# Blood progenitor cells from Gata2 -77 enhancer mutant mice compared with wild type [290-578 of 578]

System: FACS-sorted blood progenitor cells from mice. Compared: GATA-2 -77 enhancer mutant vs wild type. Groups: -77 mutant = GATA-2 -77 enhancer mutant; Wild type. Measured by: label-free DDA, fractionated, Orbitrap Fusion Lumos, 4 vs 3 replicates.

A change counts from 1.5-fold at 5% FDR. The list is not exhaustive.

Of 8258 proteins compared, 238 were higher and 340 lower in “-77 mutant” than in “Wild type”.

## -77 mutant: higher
Macrophage-expressed gene 1 protein (Mpeg1): 1.8x; Lymphocyte antigen 86 (Ly86): 1.8x; RIKEN cDNA 9930111J21 gene 2 (9930111J21Rik2): 1.8x; Protein O-glucosyltransferase 3 (Poglut3): 1.8x; tRNA-dihydrouridine(20a/20b) synthase [NAD(P)+]-like (Dus4l): 1.8x; CMP-N-acetylneuraminate-poly-alpha-2,8-sialyltransferase (St8sia4): 1.8x; Schlafen family member 2 (Slfn2): 1.7x; ABI gene family member 3 (Abi3): 1.7x; Endoribonuclease YbeY (Ybey): 1.7x; Glycogen phosphorylase, muscle form (Pygm): 1.7x; MAP/microtubule affinity-regulating kinase 4 (Mark4): 1.7x; Immunity-related GTPase family M protein 2 (Irgm2): 1.7x; Neurotrophin receptor-interacting factor 1 (Nrif1): 1.7x; ATP synthase F(0) complex subunit j, mitochondrial (Atp5mj): 1.7x; DNA polymerase eta (Polh): 1.7x; Three-prime repair exonuclease 1 (Trex1): 1.7x; Caspase-6 (Casp6): 1.7x; Cyclin-dependent kinases regulatory subunit 1 (Cks1b): 1.7x; Guanine nucleotide exchange factor for Rab-3A (Rab3il1): 1.7x; Ragulator complex protein LAMTOR1 (Lamtor1): 1.7x; Protein mono-ADP-ribosyltransferase PARP9 (Parp9): 1.7x; Catechol O-methyltransferase domain-containing protein 1 (Comtd1): 1.7x; Protein mono-ADP-ribosyltransferase PARP12 (Parp12): 1.7x.
Mitogen-activated protein kinase kinase kinase 6 (Map3k6): 1.7x; Protein THEMIS2 (Themis2): 1.7x; Plexin-B2 (Plxnb2): 1.7x; NADPH-dependent 3-demethoxyubiquinone 3-hydroxylase, mitochondrial (Coq7): 1.7x; Ras-related GTP-binding protein A (Rraga): 1.7x; Epidermal growth factor-like protein 7 (Egfl7): 1.7x; Protein NipSnap homolog 3B (Nipsnap3b): 1.7x; Cytoplasmic tyrosine-protein kinase BMX (Bmx): 1.7x; GPI alpha-1,4-mannosyltransferase I, stabilizing subunit (Pigx): 1.7x; E3 ubiquitin-protein ligase ZNRF1 (Znrf1): 1.7x; Alpha-1,3-mannosyl-glycoprotein 2-beta-N-acetylglucosaminyltransferase (Mgat1): 1.7x; Nicotinamide phosphoribosyltransferase (Nampt): 1.7x; T-lymphocyte surface antigen Ly-9 (Ly9): 1.7x; 5'-nucleotidase domain-containing protein 3 (Nt5dc3): 1.7x; Male-enhanced antigen 1 (Mea1): 1.6x; Geranylgeranyl transferase type-2 subunit beta (Rabggtb): 1.6x; Small ribosomal subunit protein bS16m (Mrps16): 1.6x; Pseudouridylate synthase RPUSD4, mitochondrial (Rpusd4): 1.6x; Protein S100-A10 (S100a10): 1.6x; Pleckstrin homology domain-containing family O member 1 (Plekho1): 1.6x; T-cell immunomodulatory protein (Itfg1): 1.6x; Coronin-2A (Coro2a): 1.6x; ADP-ribosylation factor-like protein 1 (Arl1): 1.6x.
Large ribosomal subunit protein bL21m (Mrpl21): 1.6x; AP-4 complex subunit mu-1 (Ap4m1): 1.6x; 2-amino-3-ketobutyrate coenzyme A ligase, mitochondrial (Gcat): 1.6x; Stimulator of interferon genes protein (Sting1): 1.6x; Lipase maturation factor 2 (Lmf2): 1.6x; Malignant T-cell-amplified sequence 1 (Mcts1): 1.6x; Torsin-3A (Tor3a): 1.6x; Bifunctional methylenetetrahydrofolate dehydrogenase/cyclohydrolase, mitochondrial (Mthfd2): 1.6x; Zinc finger CCHC domain-containing protein 10 (Zcchc10): 1.6x; Ras-related protein Ral-A (Rala): 1.6x; Electrogenic aspartate/glutamate antiporter SLC25A12, mitochondrial (Slc25a12): 1.6x; Surfeit locus protein 1 (Surf1): 1.6x; Histone deacetylase 8 (Hdac8): 1.6x; Large ribosomal subunit protein mL51 (Mrpl51): 1.6x; Rho guanine nucleotide exchange factor 10-like protein (Arhgef10l): 1.6x; Small ribosomal subunit protein uS17m (Mrps17): 1.6x; E3 ubiquitin-protein ligase TRIM34A (Trim34a/Trim34b): 1.6x; Peptide deformylase, mitochondrial (Pdf): 1.6x; Chromatin target of PRMT1 protein (Chtop): 1.6x; Mixed lineage kinase domain-like protein (Mlkl): 1.5x; Haloacid dehalogenase-like hydrolase domain-containing 5 (Hdhd5): 1.5x; N-acetylneuraminate lyase (Npl): 1.5x; Protein Hikeshi (Hikeshi): 1.5x.
Uncharacterized protein (Fbxl18): 1.5x; Filamin A-interacting protein 1-like (Filip1l): 1.5x; 60S ribosome subunit biogenesis protein NIP7 homolog (Nip7): 1.5x; CD48 antigen (Cd48): 1.5x; Ran guanine nucleotide release factor (Rangrf): 1.5x; Small ribosomal subunit protein uS2m (Mrps2): 1.5x; Dynein light chain Tctex-type 1 (Dynlt1): 1.5x; Ribosome assembly protein METTL17, mitochondrial (Mettl17): 1.5x; Charged multivesicular body protein 1B2 (Chmp1b2): 1.5x; Probable ATP-dependent RNA helicase DDX56 (Ddx56): 1.5x; U1 small nuclear ribonucleoprotein C (Snrpc): 1.5x; FAST kinase domain-containing protein 2, mitochondrial (Fastkd2): 1.5x; Probable ATP-dependent RNA helicase DHX35 (Dhx35): 1.5x; Retinoid-inducible serine carboxypeptidase (Scpep1): 1.5x; Serine/threonine/tyrosine-interacting protein (Styx): 1.5x; Phosphatidylinositol 3,4,5-trisphosphate-dependent Rac exchanger 1 protein (Prex1): 1.5x.

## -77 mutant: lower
Tartrate-resistant acid phosphatase type 5 (Acp5): 2.5x; Ketohexokinase (Khk): 2.4x; Zinc finger protein Helios (Ikzf2): 2.4x; cGMP-dependent 3',5'-cyclic phosphodiesterase (Pde2a): 2.4x; Phosphatidylcholine:ceramide cholinephosphotransferase 2 (Sgms2): 2.4x; Zfp180 protein (Zfp180): 2.4x; CD63 antigen (Cd63): 2.4x; Voltage-gated hydrogen channel 1 (Hvcn1): 2.3x; Signal-induced proliferation-associated 1-like protein 1 (Sipa1l1): 2.3x; Stomatin (Stom): 2.3x; Integrin beta-3 (Itgb3): 2.3x; Cysteine-rich protein 2 (Crip2): 2.3x; Low affinity immunoglobulin gamma Fc region receptor II (Fcgr2): 2.3x; Pre-B-cell leukemia transcription factor 3 (Pbx3): 2.3x; Cyclin-dependent kinase 4 inhibitor D (Cdkn2d): 2.3x; Coiled-coil domain-containing protein 125 (Ccdc125): 2.3x; Bis(monoacylglycero)phosphate synthase CLN5 (Cln5): 2.3x; Hexokinase-3 (Hk3): 2.3x; SEC24 homolog D, COPII coat complex component (Sec24d): 2.3x.
DNA-directed RNA polymerase III subunit RPC7-like (Polr3gl): 2.3x; Fibroleukin (Fgl2): 2.3x; Peptidyl-prolyl cis-trans isomerase FKBP1B (Fkbp1b): 2.2x; Thioredoxin-related transmembrane protein 4 (Tmx4): 2.2x; Integrin alpha-M (Itgam): 2.2x; Cell adhesion molecule CEACAM1 (Ceacam1): 2.2x; Tumor necrosis factor ligand superfamily member 14 (Tnfsf14): 2.2x; Ig gamma-1 chain C region secreted form (Ighg1): 2.2x; Glutathione S-transferase Mu 4 (Gstm4): 2.2x; PML-RARA-regulated adapter molecule 1 (Pram1): 2.2x; Protein spinster homolog 3 (Spns3): 2.2x; Cathepsin G (Ctsg): 2.2x; Trafficking protein, kinesin binding 2 (Trak2): 2.1x; Protein C-mannosyl-transferase DPY19L3 (Dpy19l3): 2.1x; RNA polymerase II elongation factor ELL2 (Ell2): 2.1x; Paralemmin-1 (Palm): 2.1x; CD82 antigen (Cd82): 2.1x; Calcium uniporter protein, mitochondrial (Mcu): 2.1x; NHS-like protein 2 (Nhsl2): 2.1x.
FYVE, RhoGEF and PH domain-containing protein 3 (Fgd3): 2.1x; Neuron navigator 1 (Nav1): 2.1x; Large neutral amino acids transporter small subunit 2 (Slc7a8): 2x; Ferroptosis suppressor protein 1 (Aifm2): 2x; Amyloid-beta A4 precursor protein-binding family A member 1 (Apba1): 2x; Retinol dehydrogenase 12 (Rdh12): 2x; DmX-like protein 2 (Dmxl2): 2x; 1-phosphatidylinositol 4,5-bisphosphate phosphodiesterase beta-2 (Plcb2): 2x; Docking protein 3 (Dok3): 2x; Cystatin-F (Cst7): 2x; SUN domain-containing protein 2 (Sun2): 2x; ATP-binding cassette sub-family B member 6 (Abcb6): 2x; Chromobox protein homolog 6 (Cbx6): 2x; Glycogen [starch] synthase, muscle (Gys1): 2x; Glycogen phosphorylase, liver form (Pygl): 1.9x; Calmodulin-regulated spectrin-associated protein 2 (Camsap2): 1.9x; CCAAT/enhancer-binding protein alpha (Cebpa): 1.9x; Destrin (Dstn): 1.9x; Protein phosphatase 1E (Ppm1e): 1.9x.
Actin maturation protease (Actmap): 1.9x; F-actin-uncapping protein LRRC16A (Carmil1): 1.9x; Alpha-N-acetylglucosaminidase (Naglu): 1.9x; Protrudin (Zfyve27): 1.9x; Ras-related protein Rab-38 (Rab38): 1.9x; Cell surface hyaluronidase (Cemip2): 1.9x; Transmembrane emp24 domain-containing protein 3 (Tmed3): 1.9x; Synaptic vesicle membrane protein VAT-1 homolog (Vat1): 1.9x; Hydroxysteroid dehydrogenase-like protein 2 (Hsdl2): 1.9x; Cytochrome b-245 light chain (Cyba): 1.9x; 3',5'-cyclic-AMP phosphodiesterase 4D (Pde4d): 1.9x; Myeloperoxidase (Mpo): 1.8x; Heat shock-related 70 kDa protein 2 (Hspa2): 1.8x; Centromere protein Q (Cenpq): 1.8x; Beta-hexosaminidase subunit beta (Hexb): 1.8x; Transcription factor Sp4 (Sp4): 1.8x; Proline-serine-threonine phosphatase-interacting protein 2 (Pstpip2): 1.8x; NHL repeat-containing protein 3 (Nhlrc3): 1.8x; Arf-GAP with Rho-GAP domain, ANK repeat and PH domain-containing protein 3 (Arap3): 1.8x.
NAD-capped RNA hydrolase NUDT12 (Nudt12): 1.8x; Leukosialin (Spn): 1.8x; Insulin receptor substrate 4 (Irs4): 1.8x; Tubulin alpha-8 chain (Tuba8): 1.8x; Carboxypeptidase D (Cpd): 1.8x; Hyccin 2 (Hycc2): 1.8x; Lysosome-associated membrane glycoprotein 1 (Lamp1): 1.8x; Protein S100-A11 (S100a11): 1.8x; Guanine nucleotide-binding protein subunit beta-4 (Gnb4): 1.8x; Nuclear factor of activated T-cells 5 (Nfat5): 1.8x; Phosphatidylinositol 4,5-bisphosphate 3-kinase catalytic subunit beta isoform (Pik3cb): 1.8x; Alpha-internexin (Ina): 1.8x; Prothymosin alpha (Ptma): 1.8x; DEP domain-containing mTOR-interacting protein (Deptor): 1.8x; Gamma-glutamyl hydrolase (Ggh): 1.8x; Apolipoprotein E (Apoe): 1.8x; Ras-related protein Ral-B (Ralb): 1.8x; Lysosomal phospholipase A and acyltransferase (Pla2g15): 1.8x; Pre-B-cell leukemia transcription factor 1 (Pbx1): 1.7x.
Protein phosphatase 1H (Ppm1h): 1.7x; Chromosome transmission fidelity protein 8 homolog (Chtf8): 1.7x; Methionine-R-sulfoxide reductase B1 (Msrb1): 1.7x; Carbonic anhydrase 13 (Ca13): 1.7x; Integrin beta-2 (Itgb2): 1.7x; Immunoglobulin superfamily member 6 (Igsf6): 1.7x; Poly(rC)-binding protein 3 (Pcbp3): 1.7x; Methyl-CpG-binding domain protein 2 (Mbd2): 1.7x; GRB2-associated-binding protein 1 (Gab1): 1.7x; Calcium-regulated heat stable protein 1 (Carhsp1): 1.7x; Centlein (Cntln): 1.7x; Diacylglycerol kinase gamma (Dgkg): 1.7x; Multimerin-1 (Mmrn1): 1.7x; Golgi integral membrane protein 4 (Golim4): 1.7x; Septin-8 (Septin8): 1.7x; UPF0729 protein C18orf32 homolog (Q91WE4): 1.7x; Sarcoplasmic/endoplasmic reticulum calcium ATPase 3 (Atp2a3): 1.7x; Four and a half LIM domains protein 1 (Fhl1): 1.7x; FAS-associated death domain protein (Fadd): 1.7x.
Flotillin-1 (Flot1): 1.7x; Transmembrane protein 106B (Tmem106b): 1.7x; [F-actin]-monooxygenase MICAL3 (Mical3): 1.7x; Thrombopoietin receptor (Mpl): 1.7x; SH3 and multiple ankyrin repeat domains protein 3 (Shank3): 1.7x; RelA-associated inhibitor (Ppp1r13l): 1.7x; Target of Myb1 membrane trafficking protein (Tom1): 1.7x; Traf2 and NCK-interacting protein kinase (Tnik): 1.7x; Thrombospondin-1 (Thbs1): 1.7x; Src substrate cortactin (Cttn): 1.7x; Alpha-aminoadipic semialdehyde synthase, mitochondrial (Aass): 1.7x; Dolichyl-diphosphooligosaccharide--protein glycosyltransferase 48 kDa subunit (Ddost): 1.7x; Glutathione reductase, mitochondrial (Gsr): 1.7x; Cyclic GMP-AMP phosphodiesterase SMPDL3A (Smpdl3a): 1.7x; Zinc fingers and homeoboxes protein 2 (Zhx2): 1.7x; PHD finger protein 10 (Phf10): 1.7x; Phospholipid-transporting ATPase (Atp8b4): 1.7x; Sialic acid-binding Ig-like lectin 12 (Siglec12): 1.7x; Alkyldihydroxyacetonephosphate synthase, peroxisomal (Agps): 1.7x.
Phosphorylase b kinase regulatory subunit beta (Phkb): 1.7x; 5-aminolevulinate synthase, non-specific, mitochondrial (Alas1): 1.7x; Kinesin-like protein KIF1B (Kif1b): 1.6x; RAS guanyl-releasing protein 2 (Rasgrp2): 1.6x; Archaemetzincin-2 (Amz2): 1.6x; Lysozyme C-2 (Lyz2): 1.6x; P2X purinoceptor 1 (P2rx1): 1.6x; Sphingomyelin phosphodiesterase (Smpd1): 1.6x; Baculoviral IAP repeat-containing protein 1b (Naip2): 1.6x; Ras-related protein Rab-37 (Rab37): 1.6x; L-lactate dehydrogenase B chain (Ldhb): 1.6x; Ubiquinol-cytochrome-c reductase complex assembly factor 3 (Uqcc3): 1.6x; Cdc42 effector protein 4 (Cdc42ep4): 1.6x; Rho GTPase-activating protein 6 (Arhgap6): 1.6x; Serine incorporator 3 (Serinc3): 1.6x; Tetratricopeptide repeat protein 28 (Ttc28): 1.6x; Tensin-1 (Tns1): 1.6x; AMP deaminase 3 (Ampd3): 1.6x; Transmembrane protein 201 (Tmem201): 1.6x.
Solute carrier family 22 member 3 (Slc22a3): 1.6x; V-type proton ATPase 116 kDa subunit a 1 (Atp6v0a1): 1.6x; Arf-GAP with SH3 domain, ANK repeat and PH domain-containing protein 1 (Asap1): 1.6x; Smoothelin (Smtn): 1.6x; Dyslexia-associated protein KIAA0319-like protein (Kiaa0319l): 1.6x; BLOC-1-related complex subunit 5 (Borcs5): 1.6x; Trafficking protein particle complex subunit 14 (Trappc14): 1.6x; HMG box domain containing 3 (Hmgxb3): 1.6x; Chromodomain-helicase-DNA-binding protein 7 (Chd7): 1.6x; HCLS1-binding protein 3 (Hs1bp3): 1.6x; cGMP-inhibited 3',5'-cyclic phosphodiesterase 3B (Pde3b): 1.6x; Thiamine-triphosphatase (Thtpa): 1.6x; Pleckstrin homology domain-containing family F member 1 (Plekhf1): 1.6x; ATPase inhibitor, mitochondrial (Atp5if1): 1.6x; Serglycin (Srgn): 1.6x; Rho GTPase-activating protein 45 (Arhgap45): 1.6x; Carbonic anhydrase 2 (Ca2): 1.6x; Insulin-like growth factor 1 receptor (Igf1r): 1.6x; Acyl carrier protein, mitochondrial (Ndufab1): 1.6x.
Protein kinase C alpha type (Prkca): 1.6x; Caspase recruitment domain-containing protein 9 (Card9): 1.6x; Cytoplasmic polyadenylation element-binding protein 4 (Cpeb4): 1.6x; Reticulocalbin-1 (Rcn1): 1.6x; Galactose mutarotase (Galm): 1.6x; Oxygen-dependent coproporphyrinogen-III oxidase, mitochondrial (Cpox): 1.6x; Procathepsin L (Ctsl): 1.5x; Sodium/potassium-transporting ATPase subunit alpha-3 (Atp1a3): 1.5x; Ubiquitin-associated and SH3 domain-containing protein B (Ubash3b): 1.5x; Serum response factor (Srf): 1.5x; Ankyrin repeat domain 50 (Ankrd50): 1.5x; Prostaglandin reductase 1 (Ptgr1): 1.5x; Protein FAM3A (Fam3a): 1.5x; Serine/threonine-protein phosphatase PP1-gamma catalytic subunit (Ppp1cc): 1.5x; Zinc fingers and homeoboxes protein 3 (Zhx3): 1.5x; Annexin A3 (Anxa3): 1.5x; SH3 domain-containing kinase-binding protein 1 (Sh3kbp1): 1.5x; TBC1 domain family member 9B (Tbc1d9b): 1.5x; Huntingtin-interacting protein 1-related protein (Hip1r): 1.5x.
Phosphorylase b kinase gamma catalytic chain, liver/testis isoform (Phkg2): 1.5x; Syntaxin-2 (Stx2): 1.5x; NFAT activation molecule 1 (Nfam1): 1.5x; Stromal interaction molecule 1 (Stim1): 1.5x; Vesicle-associated membrane protein 8 (Vamp8): 1.5x; Programmed cell death protein 4 (Pdcd4): 1.5x; Peroxisomal biogenesis factor 39 (Pex39): 1.5x; Inositol polyphosphate 5-phosphatase OCRL (Ocrl): 1.5x; Small ubiquitin-related modifier 3 (Sumo3): 1.5x; Unconventional myosin-Ib (Myo1b): 1.5x; Transforming growth factor beta-1 proprotein (Tgfb1): 1.5x; MAGUK p55 subfamily member 7 (Mpp7): 1.5x; MOB kinase activator 2 (Mob2): 1.5x; Lysosomal alpha-mannosidase (Man2b1): 1.5x.